Homo sapiens METTL5 – rRNA N(6)-adenosine-methyltransferase METTL5

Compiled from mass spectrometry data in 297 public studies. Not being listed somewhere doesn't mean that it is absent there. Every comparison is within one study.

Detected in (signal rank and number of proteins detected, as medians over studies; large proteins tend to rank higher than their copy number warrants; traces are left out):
  iPSC-derived dopaminergic neurons	rank 700 of 8800 (1 study)
  SK-MEL-147 cells	rank 1700 of 8000 (1 study)
  lymphoma cell lines	rank 1900 of 9100 (1 study)
  BLM cells	rank 1800 of 7700 (1 study)
  A431 cells	rank 2100 of 7900 (1 study)
  LPS141 cells	rank 2200 of 8200 (1 study)
  NCI-H2030 cells	rank 2300 of 7900 (1 study)
  tumor pericytes	rank 2000 of 5600 (1 study)
  T-REx-293 cells	rank 2600 of 8900 (1 study)
  OV81.2 cells	rank 2400 of 7200 (1 study)
  SK-MEL-239 cells	rank 1900 of 4700 (1 study)
  H460 cells	rank 2300 of 6500 (1 study)
  HL-60 cells	rank 2100 of 5600 (2 studies, 1600 to 2700)
  AGS cells	rank 2200 of 5300 (3 studies, 1800 to 4300)
  Kasumi-1 cells	rank 1700 of 3000 (1 study)
  Jurkat cells	rank 2600 of 6700 (12 studies, middle half 2300 to 2900)
  Ramos cells	rank 2700 of 6600 (3 studies, 2500 to 4200)
  trophectoderm-like cells	rank 3100 of 8600 (1 study)
  HAP1 cells	rank 2800 of 7100 (9 studies, middle half 2800 to 3300)
  1321N1 cells	rank 3500 of 11000 (1 study)
  Merkel cell carcinoma xenograft tumor (Homo sapiens with Mus musculus)	rank 3500 of 11000 (1 study)
  OCI-AML3 cells	rank 1900 of 2900 (1 study)
  SW1463 cells	rank 3200 of 8600 (1 study)
  NCI-H1975 cells	rank 3100 of 7900 (1 study)
  LS1034 cells	rank 3200 of 7900 (1 study)
  OE33 cells	rank 2200 of 3700 (1 study)
  cholangiocytes	rank 3200 of 7500 (1 study)
  HT-1080 cells	rank 3000 of 6600 (4 studies, 2200 to 3600)
  pelvis bone marrow	rank 2800 of 5500 (1 study)
  SUM159PT cells	rank 3200 of 7200 (1 study)
  AML cells	rank 3100 of 6600 (1 study)
  K562 cells	rank 3100 of 6200 (18 studies, middle half 2700 to 3400)
  U2OS cells	rank 3400 of 7400 (7 studies, 2300 to 4400)
  vertebra bone marrow	rank 2900 of 5400 (1 study)
  HPNE cells	rank 2800 of 4900 (1 study)
  hESC-derived organoids	rank 3400 of 7200 (1 study)
  embryonic stem cells	rank 3800 of 9000 (3 studies, 2200 to 4500)
  MEG-01 cells	rank 3500 of 7300 (2 studies, 3000 to 3900)
  HUVEC	rank 3600 of 7900 (2 studies, 3500 to 3700)
  HCT116 cells	rank 3300 of 6700 (13 studies, middle half 2400 to 4000)
  induced pluripotent stem cells	rank 3600 of 7800 (10 studies, middle half 3300 to 3800)
  pluripotent stem cells	rank 3100 of 5600 (1 study)
  U1 cells (Homo sapiens with Human immunodeficiency virus 1)	rank 3300 of 6400 (1 study)
  iPSC-derived neurons	rank 3700 of 8100 (3 studies, 3200 to 4200)
  QH cells	rank 2400 of 3500 (1 study)
  HaCaT cells	rank 3700 of 8100 (2 studies, 3600 to 3700)
  RKO cells	rank 3300 of 6500 (4 studies, 2600 to 4900)
  SW480 cells	rank 3700 of 7900 (5 studies, 2700 to 4700)
  RC-K8 cells	rank 3700 of 7800 (1 study)
  MIA PaCa-2 cells	rank 3400 of 6400 (6 studies, 2600 to 4200)
  HEK293T cells	rank 3400 of 6400 (19 studies, middle half 3000 to 3900)
  A549-ACE2 cells (Homo sapiens with Severe acute respiratory syndrome coronavirus 2)	rank 3300 of 6300 (1 study)
  SK-N-BE(2) cells	rank 3700 of 7600 (1 study)
  telencephalic organoids	rank 3200 of 5900 (1 study)
  OKF6/TERT1 cells	rank 2700 of 4100 (1 study)
  A549 cells	rank 3600 of 7200 (9 studies, middle half 3200 to 4300)
  HEK293 cells	rank 3700 of 7500 (18 studies, middle half 3000 to 4800)
  embryoid bodies	rank 3000 of 4700 (1 study)
  Flp-In 293 cells	rank 3800 of 7700 (1 study)
  mammary epithelial and breast cancer cell lines	rank 2800 of 4300 (1 study)
  KM12 cells	rank 3200 of 5500 (2 studies, 1900 to 4600)
  A549-ACE2 cells	rank 3500 of 6300 (1 study)
  Huh7 cells	rank 4000 of 8200 (5 studies, 3200 to 5200)
  MEL202 R625G-DEG cells	rank 3900 of 7900 (1 study)
  A673 cells	rank 3400 of 5900 (2 studies, 3100 to 3800)
  MM.1S cells	rank 3900 of 7600 (2 studies, 3300 to 4500)
  Panc-1 cells	rank 3600 of 6600 (5 studies, 1900 to 4300)
  renal proximal tubular epithelial cells (Homo sapiens with BK polyomavirus)	rank 3600 of 6400 (1 study)
  THP-1 cells	rank 3600 of 6200 (4 studies, 2900 to 3900)
  SH-SY5Y cells	rank 4200 of 8400 (7 studies, 3400 to 5400)
  KM12L4a cells	rank 3400 of 5600 (1 study)
  SW620 cells	rank 3900 of 7200 (2 studies, 3800 to 3900)
  LS180 cells	rank 4800 of 11000 (1 study)
  IMR-90 cells	rank 4000 of 7500 (1 study)
  renal proximal tubular epithelial cells	rank 3700 of 6400 (1 study)
  LNCaP AI cells	rank 3800 of 6700 (1 study)
  NCI-H23 cells	rank 3600 of 6100 (2 studies, 2200 to 5000)
  NCI-H1568 cells	rank 3900 of 7200 (1 study)
  NCI-H292 cells	rank 3600 of 6000 (1 study)
  HEK293 Flp-In cells	rank 4300 of 8400 (1 study)
  HCT-15 cells	rank 3400 of 5400 (1 study)
  LNCaP cells	rank 4400 of 8800 (1 study)
  DLD-1 cells	rank 4500 of 9300 (2 studies, 4300 to 4700)
  LM2 cells	rank 4000 of 7400 (1 study)
  RPMI-8226 cells	rank 3700 of 6200 (2 studies, 3300 to 4100)
  BT-474 cells	rank 4200 of 8000 (2 studies, 4100 to 4300)
  SK-OV-3 cells	rank 3300 of 4800 (1 study)
  HT-29 cells	rank 4100 of 7500 (3 studies, 3500 to 4500)
  keratinocytes	rank 3300 of 4900 (1 study)
  H1299 cells	rank 4100 of 7500 (2 studies, 3900 to 4300)
  HaCaT cells (Homo sapiens with Human alphaherpesvirus 1)	rank 3900 of 6600 (1 study)
  patient-derived tumoroids	rank 3900 of 6600 (1 study)
  Ishikawa cells	rank 3900 of 6800 (1 study)
  MCF10A cells	rank 4100 of 7400 (3 studies, 3900 to 4800)
  MDA-MB-231 cells	rank 3900 of 6600 (9 studies, middle half 3500 to 4800)
  HepG2 cells	rank 4300 of 7800 (11 studies, middle half 3900 to 4700)
  Capan-2 cells	rank 3400 of 4900 (1 study)
  hTERT RPE-1 cells	rank 4300 of 7800 (2 studies, 3900 to 4600)
  A2780 cells	rank 4200 of 7600 (2 studies, 3500 to 5000)
  GP2d cells	rank 3900 of 6200 (1 study)
  mobilized peripheral blood CD34+ cells	rank 4500 of 8300 (1 study)
  induced hepatocytes	rank 3800 of 5900 (1 study)
  A549 cells (Homo sapiens with Influenza A virus)	rank 4600 of 8600 (3 studies, 3800 to 5300)
  U937 cells	rank 4100 of 6800 (2 studies, 3900 to 4300)
  T-ALL cells	rank 4300 of 7500 (1 study)
  MCF-7 cells	rank 4400 of 7800 (5 studies, 3200 to 4900)
  neural progenitor cells	rank 4300 of 7500 (2 studies, 3700 to 5000)
  giant cell tumor of bone cells	rank 4200 of 7000 (1 study)
  bone marrow mesenchymal stem cells	rank 4300 of 7100 (1 study)
  cancer cell lines	rank 4400 of 7300 (1 study)
  mesenchymal stem cells	rank 4500 of 7500 (1 study)
  BT-20 cells	rank 4600 of 8100 (1 study)
  kidney tubular epithelial cells	rank 5000 of 9200 (1 study)
  SNU-C5 cells (Homo sapiens with Escherichia coli)	rank 4900 of 9100 (1 study)
  OECM-1 cells	rank 4200 of 6700 (1 study)
  HEL92.1.7 cells	rank 4000 of 5800 (1 study)
  cultured breast cell line	rank 4300 of 6900 (1 study)
  iPSC-derived endothelial cells	rank 4300 of 6700 (1 study)
  MV4-11 cells	rank 4500 of 7400 (3 studies, 2900 to 4900)
  OPM-2 cells	rank 4800 of 8100 (1 study)
  leukemic stem/progenitor cells	rank 4700 of 7800 (1 study)
  QBI-293 cells	rank 4400 of 7000 (1 study)
  SNU-C5 cells	rank 4800 of 8000 (1 study)
  U-87 MG cells	rank 4600 of 7400 (3 studies, 1700 to 4600)
  A375 cells	rank 4500 of 7100 (2 studies, 3600 to 5400)
  Ewing sarcoma cells	rank 4600 of 7300 (1 study)
  osteosarcoma cells	rank 4500 of 7100 (1 study)
  SW1990 cells	rank 4500 of 7000 (1 study)
  MDA-MB-468 cells	rank 5100 of 8800 (2 studies, 4400 to 5900)
  WM239A cells	rank 4600 of 7200 (1 study)
  umbilical vein endothelial cells	rank 4500 of 6700 (1 study)
  thoracic aorta	rank 4500 of 6800 (1 study)
  osteoblasts	rank 4600 of 7100 (1 study)
  SK-MEL-28 cells	rank 5800 of 11000 (1 study)
  MelJuSo cells	rank 4500 of 6700 (1 study)
  placenta barrier model	rank 4700 of 7200 (1 study)
  SK-MEL-2 cells	rank 4500 of 6600 (1 study)
  Hep3B2.1-7 cells	rank 4500 of 6600 (1 study)
  GAMG cells	rank 4800 of 7400 (1 study)
  SNU-423 cells	rank 4600 of 6600 (1 study)
  KM12C cells	rank 4700 of 6800 (1 study)
  OV231 cells	rank 4800 of 7200 (1 study)
  SEM cells	rank 5100 of 8100 (1 study)
  DAOY cells	rank 4800 of 7000 (1 study)
  NALM-6 cells	rank 5200 of 8100 (1 study)
  LP-1 cells	rank 5200 of 8100 (1 study)
  foreskin fibroblasts	rank 5500 of 9000 (1 study)
  JJN-3 cells	rank 5300 of 8400 (1 study)
  prostate cancer cells	rank 5900 of 9600 (1 study)
  PSN1 cells	rank 5600 of 8900 (1 study)
  PC-3 cells	rank 5200 of 7600 (3 studies, 4000 to 5300)
  cultured cancer cells	rank 5500 of 8300 (1 study)
  HMy2.C1R cells	rank 5300 of 7700 (1 study)
  ARPE-19 cells	rank 5500 of 8300 (1 study)
  NCI-H929 cells	rank 5700 of 8500 (1 study)
  pancreatic tumor	rank 5700 of 8200 (2 studies, 5300 to 6000)
  medulloblastoma	rank 5700 of 8200 (1 study)
  medulloblastoma tumor	rank 5800 of 8300 (1 study)
  NCI-H660 cells	rank 6300 of 9500 (1 study)

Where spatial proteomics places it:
  nucleus	U2OS cells, CFBE41o- cells
  cytosol (UniProt gives nucleus and presynapse)	NCI-H1975 cells, SGBS preadipocytes

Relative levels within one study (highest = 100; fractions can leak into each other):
  CAL-51 cells 100, SUM149PT cells 80, BT-20 cells 71, T47D cells 66, down to HCC1419 cells 43
  MDA-MB-231 cells 100, MDA-MB-468 cells 73, MDA-MB-453 cells 73, HCC1599 cells 58, down to SUM185PE cells 44
  RKO cells 100, induced pluripotent stem cells 54, HT-29 cells 39
  embryonic stem cells 100, embryoid bodies 67, foreskin fibroblasts 51
  Jurkat cells 100, A3 cells 94, HPB-ALL cells 82, MN-60 cells 73, down to Kasumi-10 cells 26
  HuH-6 cells 100, HuH-1 cells 81, Hep3B cells 70, HLE cells 69, down to SNU-387 cells 22
  Jurkat cells 100, SK-MEL-147 cells 89, BLM cells 82, K562 cells 77, down to MCF7 cells 33
  Huh-6 cells 100, HuH-1 cells 82, PH5CM-LTb1 cells 72, Hep3B cells 70, down to SNU-387 cells 22

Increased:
  osteogenic induction for 14 days vs growth medium (day 0), mock control cells, in human ASC/TERT1 adipose-derived mesenchymal stem cells carrying an empty vector: 3.8-fold (n=3)
  EBV infection (2 days) vs uninfected, in primary B cells isolated from human peripheral blood and cultured: 1.9-fold (n=3)
  EBV infection (4 days) vs uninfected, in primary B cells isolated from human peripheral blood and cultured: 1.9-fold (n=3)
  EBV infection (7 days) vs uninfected, in primary B cells isolated from human peripheral blood and cultured: 1.3-fold (n=3)
  SARS-CoV-2 infection (24 h) vs mock, in human Calu-3 cells: 1.7-fold (n=3)
  MG132 vs DMSO in complete medium, in human HEK293T cells: 1.5-fold (n=4)
  iPSC 201B7 vs parental dermal fibroblasts, in human induced pluripotent stem cells 201B7 vs human dermal fibroblasts HDF1388 in culture: 2.6-fold (n=3)
  heat shock (0 h recovery) vs mock shock, in NP-40-soluble proteins of human K562 cells: 1.3-fold (n=3)
  100 mM ethanol for 48 h vs untreated, in human VL-17A cells (HepG2 derivative overexpressing alcohol dehydrogenase and CYP2E1): 1.8-fold (n=5)
  etoposide-resistant WERI-ETOR vs parental WERI-RB1, in human WERI-RB1 retinoblastoma cells: 1.9-fold (n=5)

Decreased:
  22Rv1 prostate cancer cells vs benign RWPE-1 cells, both in MEM, in human 22Rv1 prostate cancer cells vs human RWPE-1 benign prostate epithelial cells: 1.7-fold (n=3)
  CR-1-31-B (10 nM, 36 h) vs DMSO, in human A375 melanoma cells: quantified only in A375 DMSO (n=4)
  gefitinib (48 h) vs untreated, both with control siRNA, in human A431 epidermoid carcinoma cells: 1.4-fold (n=3)
  gefitinib (48 h) vs untreated, both with BCL6 siRNA, in human A431 epidermoid carcinoma cells: 1.5-fold (n=3)
  IFN-beta deltaS13 10x vs mock, in human A549 lung epithelial cells carrying an ISG15-promoter Renilla reporter (AIR cells): 1.8-fold (n=3)
  TGS1 knockdown vs control shRNA, in human acute myeloid leukaemia cells: 1.5-fold (n=3)
  embryoid body differentiation vs undifferentiated stem cells, in embryoid bodies differentiated from human H9 embryonic stem cells vs human H9 embryonic stem cells: 1.5-fold (n=3)
  embryoid body differentiation vs undifferentiated stem cells, in embryoid bodies differentiated from human HS980 embryonic stem cells vs human HS980 embryonic stem cells: 1.5-fold (n=3)
  YRDC knockdown vs control knockdown, both in high threonine medium, in human GSC456 glioblastoma stem cells: 1.5-fold (n=4)
  non-peripartum cardiomyopathy vs healthy donors, in left ventricular myocardium of adult women: 1.4-fold (n=4)
  hypoxia (1% O2, 1 week) vs normoxia (21% O2), in human HEK293 wild-type cells: 1.7-fold (n=3)
  chronic heat stress 39 °C for 1 day vs 37 °C, wild type, in human HEK293T cells: 1.5-fold (n=3)
  chronic heat stress 39 °C for 4 days vs 37 °C, wild type, in human HEK293T cells: 1.7-fold (n=3)
  chronic heat stress 39 °C for 4 days vs 37 °C, Hsp90α knockout, in human HEK293T cells: 1.9-fold (n=3)
  chronic heat stress 39 °C for 4 days vs 37 °C, Hsp90β knockout, in human HEK293T cells: 1.8-fold (n=3)
  cPDS vs untreated, in human HEK293T cells: 2.5-fold (n=5)
  RSL3 vs vehicle (DMSO), in human HT-1080 fibrosarcoma cells: 1.3-fold (n=3)
  serum starvation (0.01% FBS, 1 day) vs complete medium, in proliferative early-passage human IMR90 lung fibroblasts: 1.7-fold (n=3)
  Ngn2-induced neurons (18 days) vs hiPSCs, in human hiPSC-derived Ngn2-induced neurons vs human hiPSCs: 2.4-fold (n=2)
  day 2 vs day 0 of neuronal differentiation, in H9 human embryonic stem cells differentiating into induced neurons by NGN2 induction: 1.5-fold (n=2)
  day 4 vs day 0 of neuronal differentiation, in H9 human embryonic stem cells differentiating into induced neurons by NGN2 induction: 1.6-fold (n=2)
  day 6 vs day 0 of neuronal differentiation, in H9 human embryonic stem cells differentiating into induced neurons by NGN2 induction: 1.7-fold (n=2)
  day 8 vs day 0 of neuronal differentiation, in H9 human embryonic stem cells differentiating into induced neurons by NGN2 induction: 1.6-fold (n=2); this study has 2 more such comparisons
  day 7 of neuronal induction vs undifferentiated iPSCs, in human iPSC-derived cells carrying doxycycline-inducible NGN2, cultured feeder-free: 2.7-fold (n=3)
  day 14 of neuronal induction vs undifferentiated iPSCs, in human iPSC-derived cells carrying doxycycline-inducible NGN2, cultured feeder-free: 2.6-fold (n=3)
  day 60 vs day 5 of maturation, wild type, in human iPSC-derived cardiomyocytes: quantified only in WT day 5 (n=3)
  day 17 of differentiation vs day 0, in human induced pluripotent stem cells differentiated into keratinocytes in culture: 2.2-fold (n=5)
  day 7 of neuronal differentiation vs undifferentiated iPSCs, in human KOLF2.1J iPSCs differentiated into neurons in culture: 3.3-fold (n=5)
  day 10 of neuronal differentiation vs undifferentiated iPSCs, in human KOLF2.1J iPSCs differentiated into neurons in culture: 2.9-fold (n=5)
  day 14 of neuronal differentiation vs undifferentiated iPSCs, in human KOLF2.1J iPSCs differentiated into neurons in culture: 3.2-fold (n=5)
  day 21 of neuronal differentiation vs undifferentiated iPSCs, in human KOLF2.1J iPSCs differentiated into neurons in culture: 3.1-fold (n=5)
  day 28 of neuronal differentiation vs undifferentiated iPSCs, in human KOLF2.1J iPSCs differentiated into neurons in culture: 3.5-fold (n=5)
  day 7 of differentiation vs day 0 iPSCs, in human Ff-I01 iPSCs differentiated into hepatocyte-like cells in 2D culture: 1.6-fold (n=3)
  day 9 of differentiation vs day 0 iPSCs, in human Ff-I01 iPSCs differentiated into hepatocyte-like cells in 2D culture: 2.2-fold (n=3)
  day 11 of differentiation vs day 0 iPSCs, in human Ff-I01 iPSCs differentiated into hepatocyte-like cells in 2D culture: 3-fold (n=3)
  day 13 of differentiation vs day 0 iPSCs, in human Ff-I01 iPSCs differentiated into hepatocyte-like cells in 2D culture: 4.8-fold (n=3); this study has 2 more such comparisons
  pitavastatin (24 h) vs DMSO, in BRAF-inhibitor resistant cells, in human K029A melanoma cells: 1.3-fold (n=3)
  chronic BRAF-inhibitor resistant vs parental, both DMSO-treated, in human K029A melanoma cells: 1.9-fold (n=3)
  pitavastatin (24 h) vs DMSO, in LacZ-expressing cells, in chronically BRAF-inhibitor adapted human K029A melanoma cells: 1.3-fold (n=3)
  10 nM R1881 vs ethanol vehicle, in human LNCaP cells grown in charcoal-stripped serum medium: 2-fold (n=3)
  compound T (48 h) vs DMSO, in human LNCaP cells: 1.9-fold (n=3)
  day 15 of differentiation vs day 0, wild type, in human LUHMES cells differentiated towards neurons in culture: quantified only in WT day 0 (n=3)
  tamoxifen-resistant (TAMR) vs parental, both serum-starved and unstimulated, in human MCF7 breast cancer cells: 2.3-fold (n=3)
  long-term estrogen-deprived (LTED) cells in their own estrogen-free medium vs parental cells in normal medium, in human MCF7 breast cancer cells: 1.5-fold (n=3)
  long-term estrogen deprivation vs parental regular medium, in human MCF7 breast cancer cells: 1.5-fold (n=3)
  palbociclib (7 days) vs DMSO, in serum-containing medium, in human MDA-MB-231 breast cancer cells: 2-fold (n=2)
  palbociclib (7 days) vs DMSO, serum-free medium for the last 24 h, in human MDA-MB-231 breast cancer cells: 1.7-fold (n=3)
  100 nM crenolanib vs DMSO control, in human MOLM-14 acute myeloid leukemia cells: 1.4-fold (n=3)
  crenolanib plus HPI-1 combination vs DMSO control, in human MOLM-14 acute myeloid leukemia cells: 1.5-fold (n=3)
  IFN-γ (48 h) vs no IFN-γ, both with PTP4A1 siRNA, in human NCI-H1944 lung adenocarcinoma cells: 1.3-fold (n=3)
  sotorasib plus JWJ-01-306 vs sotorasib alone (5 days), in human pancreatic ductal adenocarcinoma cells: 2-fold (n=3)
  doxycycline-induced EWSR1-FLI1 knockdown vs untreated, in human RD-ES Ewing sarcoma cells with doxycycline-inducible EWSR1-FLI1 shRNA: 1.6-fold (n=3)
  day 3 vs day 0 of neuronal induction, 2D culture, in human ReNcell neural stem cells differentiated into neurons: 1.9-fold (n=2)
  day 8 vs day 0 of neuronal induction, 2D culture, in human ReNcell neural stem cells differentiated into neurons: 2-fold (n=2)
  day 18 vs day 0 of neuronal induction, 2D culture, in human ReNcell neural stem cells differentiated into neurons: 1.9-fold (n=2)
  day 3 vs day 0 of neuronal induction, 3D culture, in human ReNcell neural stem cells differentiated into neurons: 1.9-fold (n=2); this study has 2 more such comparisons
  palbociclib 6 days vs 2 days, in human RPE1 cells arrested in G1 with palbociclib: 1.6-fold (n=3)
  palbociclib alone (enlarged) vs palbociclib plus Torin1 for 6 days, in human RPE1 cells arrested in G1 with palbociclib: 1.3-fold (n=3)
  CTCF degradation by IAA (48 h) vs untreated, in human SEM B-cell acute lymphoblastic leukemia cells carrying an auxin-inducible degron on CTCF: 1.6-fold (n=3)
  differentiated vs undifferentiated, wild type, in human SH-SY5Y neuroblastoma cells: 5.1-fold (n=3)
  retinoic acid in 10% FBS for 6 days vs undifferentiated, in human SH-SY5Y neuroblastoma cells: 3.2-fold (n=3)
  retinoic acid then retinoic acid plus TPA in 10% FBS for 6 days vs undifferentiated, in human SH-SY5Y neuroblastoma cells: 4.7-fold (n=3)
  3% FBS vs 10% FBS, both with retinoic acid for 6 days, in human SH-SY5Y neuroblastoma cells: quantified only in high RA d6 (n=3)
  PMA-differentiated M0 macrophages vs undifferentiated THP-1 monocytes, in PMA-differentiated human THP-1 macrophages vs human THP-1 cells: 1.6-fold (n=3)
  temozolomide for 3 days vs untreated, in human U251 glioblastoma cells under continuous temozolomide treatment: 2-fold (n=5)
  temozolomide for 6 days vs untreated, in human U251 glioblastoma cells under continuous temozolomide treatment: 2-fold (n=5)
  temozolomide for 10 days vs untreated, in human U251 glioblastoma cells under continuous temozolomide treatment: 1.6-fold (n=5)
  1 nM R1881 for 14 h vs DMSO, in human VCaP prostate cancer cells after 2 days in hormone-deprived medium: 1.5-fold (n=3)

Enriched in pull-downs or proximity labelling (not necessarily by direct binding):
  TRMT112-BirA* pull-down vs BirA* alone, in BioID streptavidin pull-downs from human HEK293T cells: quantified only in TRMT112 WT (n=5)
  TRMT112-BirA* pull-down vs eGFP-BirA*, in BioID streptavidin pull-downs from human HEK293T cells: quantified only in TRMT112 WT (n=5)

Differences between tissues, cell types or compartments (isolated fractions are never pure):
  nucleus vs cytosol, resting cells, in Homo sapiens CD4+ T cells: 3-fold lower (n=3)
  membrane/organelle fraction vs cytosol, resting cells, in Homo sapiens CD4+ T cells: 2.1-fold lower (n=3)
  foreskin fibroblasts vs H9 embryonic stem cells, in Homo sapiens: 1.9-fold lower (n=3)
  foreskin fibroblasts vs HS980 embryonic stem cells, in Homo sapiens: 1.6-fold lower (n=3)
  RKO cells vs iPSCs, in Homo sapiens: 1.8-fold higher (n=3)